## Red leaf lettuce leaf metabolites after one day of red (680 nm) LED versus white fluorescent light

Red leaf lettuce seedlings raised under white fluorescent light were given one day of either a narrow-band red LED peaking at 680 nm or continued white fluorescent light, both at 300 µmol/(m2 s). The third leaf was profiled by GC-TOF mass spectrometry. Red light is efficiently used in photosynthesis and is sensed mainly by phytochromes, but it provides no blue signal for flavonoid induction.

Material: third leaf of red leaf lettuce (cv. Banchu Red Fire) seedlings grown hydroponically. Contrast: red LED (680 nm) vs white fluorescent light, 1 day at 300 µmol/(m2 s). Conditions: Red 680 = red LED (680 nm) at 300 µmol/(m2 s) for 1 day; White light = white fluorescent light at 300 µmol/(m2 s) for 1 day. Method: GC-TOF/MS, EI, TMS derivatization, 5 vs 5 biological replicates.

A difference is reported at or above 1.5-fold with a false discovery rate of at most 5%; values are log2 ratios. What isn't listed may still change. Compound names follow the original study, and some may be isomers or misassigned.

Of 105 compounds tested, 13 were higher and 10 lower in “Red 680” than in “White light”.

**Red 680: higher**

| metabolite | log2 ratio | same direction in |
| --- | --- | --- |
| Shikimic acid | +1.9 | 5/5 |
| 4-Aminobutyric acid | +1.5 | 5/5 |
| 2-Oxoglutaric acid | +1.4 | 5/5 |
| Histidine | +1.4 | 5/5 |
| Glycine | +1.3 | 5/5 |
| Fructose | +1.1 | 5/5 |
| Arginine | +1.1 | 5/5 |
| Phenylalanine | +1.0 | 5/5 |
| Lysine | +0.9 | 5/5 |
| Tyrosine | +0.9 | 5/5 |
| Ethanolamine | +0.8 | 5/5 |
| Methionine | +0.8 | 5/5 |
| Aconitic acid | +0.8 | 5/5 |

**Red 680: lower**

| molecule | log2 ratio | same direction in |
| --- | --- | --- |
| Quercetin | -2.5 | 5/5 |
| 3-Caffeoylquinic acid | -2.2 | 5/5 |
| Levoglucosan | -2.0 | 5/5 |
| Galactinol | -1.3 | 5/5 |
| Isocitric acid | -1.1 | 5/5 |
| Citric acid | -1.0 | 5/5 |
| Glucose 6-phosphate | -0.7 | 5/5 |
| Aspartic acid | -0.7 | 4/5 |
| Serotonin | -0.7 | 4/5 |
| Threonic acid-1,4-lactone | -0.7 | 5/5 |

Quercetin and 3-caffeoylquinic acid show the largest decreases, consistent with reduced flavonoid and phenylpropanoid synthesis without blue light. Many free amino acids rise, including histidine, glycine, arginine, phenylalanine, tyrosine and 4-aminobutyric acid, alongside shikimic and 2-oxoglutaric acid. Citric and isocitric acid decline.